**Homo sapiens MRPL42, Large ribosomal subunit protein mL42 (entries 1 to 151 of 303)**

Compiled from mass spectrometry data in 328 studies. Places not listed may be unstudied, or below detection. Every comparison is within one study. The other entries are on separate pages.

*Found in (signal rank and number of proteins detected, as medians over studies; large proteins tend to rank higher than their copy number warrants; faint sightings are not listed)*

- germinal vesicle oocytes: rank 1300 of 6000 (1 study)
- blastocyst: rank 1300 of 5800 (1 study)
- 2-cell embryo: rank 1400 of 6100 (1 study)
- 143B cells: rank 1500 of 4500 (1 study)
- jejunal enterocytes: rank 1900 of 6200 (1 study)
- Ramos cells: rank 1900 of 5500 (2 studies, 1700 to 2100)
- glioblastoma primary cells: rank 1400 of 3200 (1 study)
- BeWo b30 cells: rank 1700 of 4000 (1 study)
- OV231 cells: rank 2300 of 7200 (1 study)
- EBC-1 cells: rank 2000 of 5000 (2 studies, 1400 to 2500)
- U2OS cells: rank 2400 of 7100 (6 studies, 1600 to 7000)
- BE(2)-C cells: rank 2500 of 7400 (1 study)
- SK-N-SH cells (Homo sapiens with Severe acute respiratory syndrome coronavirus 2): rank 2000 of 4600 (1 study)
- OVCAR-8 cells: rank 2300 of 6000 (1 study)
- iPSC-derived cardiomyocytes: rank 2300 of 6200 (3 studies, 1900 to 3900)
- endothelial colony forming cells: rank 2700 of 8300 (1 study)
- jejunal mucosa: rank 2400 of 6400 (1 study)
- colorectal tumor: rank 2900 of 8000 (2 studies, 250 to 5500)
- bladder cancer cell lines: rank 2200 of 4900 (1 study)
- A375R cells: rank 2400 of 5600 (1 study)
- SK-N-BE(2)-C cells: rank 2200 of 4700 (1 study)
- PEO1 cells: rank 2500 of 6300 (1 study)
- OVCAR-3 cells: rank 2800 of 7300 (1 study)
- A549-ACE2 cells (Homo sapiens with Severe acute respiratory syndrome-related coronavirus): rank 2500 of 5700 (1 study)
- Huh7 xenograft tumor (Homo sapiens with Mus musculus): rank 2200 of 4400 (1 study)
- CD4+ T cells: rank 2900 of 7700 (1 study)
- PLB-985 cells: rank 2500 of 5900 (1 study)
- iPSC-derived neurons: rank 2900 of 7400 (2 studies, 2600 to 3100)
- iPSC-derived myoblasts: rank 2500 of 5700 (1 study)
- bone marrow plasma cells: rank 1800 of 2800 (1 study)
- gastric cancer cell lines: rank 2900 of 7500 (1 study)
- LNCaP cells: rank 2800 of 6600 (3 studies, 1200 to 4300)
- ME-1 cells: rank 2600 of 5800 (1 study)
- leukemic stem/progenitor cells: rank 3100 of 7800 (1 study)
- RKO cells: rank 3000 of 7300 (3 studies, 2500 to 3500)
- RPMI-8226 cells: rank 2800 of 6200 (2 studies, 2300 to 3300)
- HEK293 cells: rank 3000 of 7100 (23 studies, middle half 2600 to 3900)
- mobilized peripheral blood CD34+ cells: rank 3200 of 8300 (1 study)
- peripheral blood mononuclear cells: rank 2900 of 6600 (1 study)
- hematopoietic stem cells: rank 2100 of 3500 (1 study)
- K029A cells: rank 2900 of 6600 (1 study)
- SD-1 cells: rank 2700 of 5700 (1 study)
- VL-17A cells: rank 2800 of 6100 (1 study)
- DAOY cells: rank 3000 of 7000 (1 study)
- induced pluripotent stem cells: rank 3200 of 8000 (7 studies, 1500 to 6600)
- lung endothelial cells: rank 3400 of 8500 (1 study)
- microglia: rank 3200 of 7200 (1 study)
- T-REx-293 cells: rank 3100 of 7100 (2 studies, 3100 to 3200)
- MM6 cells: rank 2900 of 5900 (1 study)
- aortic endothelial cells: rank 3500 of 8600 (1 study)
- HEK293T cells: rank 2900 of 6100 (14 studies, middle half 2600 to 4000)
- SIG-M5 cells: rank 2900 of 5800 (1 study)
- SKM-1 cells: rank 2900 of 6000 (1 study)
- AML cells: rank 3000 of 6300 (2 studies, 2200 to 3800)
- GAMG cells: rank 3100 of 7000 (2 studies, 2900 to 3300)
- kidney endothelial cells: rank 3500 of 8500 (1 study)
- cardiac organoids: rank 2300 of 3700 (1 study)
- HEK293T cells (Homo sapiens with Severe acute respiratory syndrome coronavirus 2): rank 2700 of 5200 (1 study)
- brain endothelial cells: rank 3500 of 8500 (1 study)
- colon cancer cells: rank 3000 of 6100 (1 study)
- HCT116 cells: rank 2900 of 5900 (16 studies, middle half 2400 to 3500)
- NLF cells: rank 2300 of 3600 (1 study)
- HK-2 cells (Homo sapiens with Severe acute respiratory syndrome coronavirus 2): rank 2500 of 4300 (1 study)
- left ventricle: rank 2900 of 5800 (2 studies)
- EOL-1 cells: rank 2900 of 5900 (1 study)
- A549-ACE2 cells (Homo sapiens with Severe acute respiratory syndrome coronavirus 2): rank 2900 of 5400 (2 studies, 2500 to 3300)
- iPSC-derived cardiac cells: rank 3200 of 6800 (1 study)
- liver endothelial cells: rank 3600 of 8400 (1 study)
- BT40 cells: rank 2700 of 4600 (1 study)
- HepG2 cells: rank 3400 of 7500 (12 studies, middle half 2500 to 3900)
- cultured cancer cells: rank 3600 of 8300 (1 study)
- KYSE-270 cells: rank 3600 of 8300 (1 study)
- NBL-S cells: rank 2500 of 3900 (1 study)
- RS4;11 cells: rank 3100 of 5800 (1 study)
- OCI-AML3 cells: rank 2900 of 5100 (2 studies, 2600 to 3100)
- SW1990 cells: rank 3400 of 7000 (1 study)
- CuFi-5 cells: rank 2500 of 3700 (1 study)
- proximal tubular epithelial cells: rank 3200 of 6400 (1 study)
- trophoblast stem cells: rank 2700 of 4400 (1 study)
- cardiac endothelial cells: rank 3800 of 8400 (1 study)
- A549-ACE2 cells: rank 3000 of 5400 (2 studies, 2600 to 3400)
- blood outgrowth endothelial cells: rank 3700 of 8300 (1 study)
- iPSC-derived astrocytes: rank 3200 of 6000 (2 studies, 3100 to 3200)
- MD55A3 cells: rank 3600 of 7700 (1 study)
- LP-1 cells: rank 3700 of 8100 (1 study)
- NB4 cells: rank 3200 of 6000 (1 study)
- HaCaT cells: rank 3800 of 8400 (3 studies, 2800 to 5900)
- OV81.2 cells: rank 3500 of 7200 (1 study)
- naive pluripotent stem cells: rank 2700 of 4300 (1 study)
- ML-2 cells: rank 3200 of 5800 (1 study)
- Huh7 cells (Homo sapiens with Severe acute respiratory syndrome coronavirus 2): rank 3600 of 7600 (1 study)
- U-87 MG cells: rank 3700 of 7900 (2 studies, 2500 to 5000)
- AsPC-1 cells: rank 3500 of 6700 (1 study)
- A549 cells: rank 3600 of 7300 (10 studies, middle half 3100 to 4300)
- U937 cells: rank 3000 of 4900 (3 studies, 1600 to 3400)
- K562 cells: rank 3300 of 6100 (10 studies, middle half 2700 to 3600)
- Mono-Mac-6 cells: rank 3300 of 6000 (1 study)
- THP-1 macrophages: rank 3200 of 5500 (3 studies, 2900 to 3200)
- MV4-11 cells: rank 3100 of 5200 (4 studies, 1200 to 5700)
- UT-7 cells: rank 3300 of 5900 (1 study)
- THP-1 cells: rank 3400 of 6100 (3 studies, 2500 to 3600)
- SET-2 cells: rank 3300 of 5900 (1 study)
- KG-1 cells: rank 3300 of 6000 (1 study)
- low-grade serous ovarian carcinoma cell lines: rank 3200 of 5500 (1 study)
- pluripotent stem cells: rank 3200 of 5600 (1 study)
- MCF7 cells: rank 3600 of 6900 (13 studies, middle half 2400 to 4600)
- embryonic stem cells: rank 3600 of 7100 (4 studies, 3200 to 5200)
- PC-3 cells: rank 3800 of 7500 (4 studies, 2500 to 5400)
- SH-SY5Y cells: rank 3800 of 7500 (10 studies, middle half 3300 to 4500)
- 293T cells: rank 3800 of 7600 (1 study)
- RCC4 cells: rank 3500 of 6300 (1 study)
- RPE-1 cells: rank 3000 of 4600 (1 study)
- MDA-MB-231 cells: rank 3700 of 7000 (7 studies, 2700 to 6200)
- Kasumi-1 cells: rank 3200 of 5200 (2 studies, 2800 to 3600)
- T-ALL cells: rank 3800 of 7500 (1 study)
- AGS cells: rank 3200 of 5200 (2 studies, 3100 to 3300)
- KM12C cells: rank 3600 of 6800 (1 study)
- Huh7 cells: rank 3900 of 7900 (6 studies, 3400 to 7200)
- hESC-derived organoids: rank 3700 of 7200 (1 study)
- AMO-1 cells: rank 3200 of 5300 (1 study)
- A375 cells: rank 3400 of 5800 (3 studies, 2800 to 4400)
- MM.1S cells: rank 3400 of 5900 (5 studies, 2800 to 4700)
- 293T cells (Homo sapiens with Severe acute respiratory syndrome coronavirus 2): rank 3900 of 7600 (1 study)
- pericytes (Homo sapiens with Severe acute respiratory syndrome coronavirus 2): rank 3600 of 6500 (1 study)
- HUVEC: rank 4100 of 8500 (1 study)
- KG-1a cells: rank 3500 of 6000 (1 study)
- DKFZ-BT40 cells: rank 3400 of 5600 (1 study)
- LS180 cells: rank 4700 of 11000 (1 study)
- astrocytes (Homo sapiens with Human immunodeficiency virus 1 with Severe acute respiratory syndrome coronavirus 2): rank 3400 of 5600 (1 study)
- HEK293 Flp-In cells: rank 4200 of 8400 (1 study)
- fibroblasts: rank 3600 of 6100 (2 studies, 2900 to 4300)
- liver sinusoidal endothelial cells: rank 3800 of 6800 (1 study)
- THP-1 cells (Homo sapiens with Semliki Forest virus): rank 3200 of 4900 (1 study)
- 22Rv1 cells: rank 3700 of 6300 (2 studies, 3200 to 4100)
- ovarian tumor: rank 4400 of 8900 (1 study)
- U251 cells: rank 3800 of 6600 (2 studies, 2700 to 4900)
- cultured adipocytes: rank 3600 of 6000 (1 study)
- pericytes (Homo sapiens with Human immunodeficiency virus 1 with Severe acute respiratory syndrome coronavirus 2): rank 3800 of 6500 (1 study)
- DKFZ-BT66 cells: rank 3500 of 5700 (1 study)
- OCI-AML2 cells: rank 3600 of 6100 (1 study)
- H460 cells: rank 3800 of 6500 (1 study)
- skin fibroblasts: rank 3900 of 6800 (2 studies, 2800 to 4900)
- NCI-H1975 cells: rank 4200 of 7900 (1 study)
- keratinocytes: rank 3300 of 4900 (1 study)
- OPM-2 cells: rank 4300 of 8100 (1 study)
- OCI-AML5 cells: rank 3600 of 5900 (1 study)
- hepatic stellate cells: rank 3800 of 6400 (1 study)
- stem cell-derived islets: rank 3200 of 4700 (1 study)
- colon mucosa: rank 3300 of 4900 (1 study)
- SUM159PT cells: rank 3800 of 6400 (2 studies, 2900 to 4700)
- N/TERT-1 keratinocytes: rank 4000 of 6900 (1 study)